**Arabidopsis thaliana At4g29690 At4g29690 [AT4G29690]**

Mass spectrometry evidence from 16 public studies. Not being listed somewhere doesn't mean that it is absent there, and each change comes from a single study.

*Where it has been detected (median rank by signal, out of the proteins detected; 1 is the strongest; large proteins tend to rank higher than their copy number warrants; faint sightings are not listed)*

- root | rank 910 of 6600 (5 studies, 340 to 2700)
- seedling | rank 2100 of 5000 (9 studies, middle half 1300 to 2700)
- whole plant | rank 2300 of 4300 (2 studies, 2000 to 2600)

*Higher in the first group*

- seeds of Arabidopsis thaliana accession Col-0 | imbibed (48 h) vs after-ripened seeds, monosomal fraction | quantified only in Col IM mono (n=3)
- 3-day-old Arabidopsis thaliana seedlings | bpg2 mutant with heterozygous uS10c deletion vs wild type | 1.6× (n=3)
- seedlings of Arabidopsis thaliana Col-0 | 150 mM NaCl for 2 days vs untreated, in Col-0 | 3.8× (n=3)

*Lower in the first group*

- whole seedlings of Arabidopsis thaliana Col-0 grown 3 days in the dark | 96 h white light vs 0 h (etiolated) | 2.1× (n=3)
- Arabidopsis thaliana plants | nitrogen starvation vs control with nitrogen, in atg7 knockout | 1.5× (n=4)
- Arabidopsis thaliana plants | nitrogen starvation vs control with nitrogen, in atg8 nine-gene mutant | 1.7× (n=4)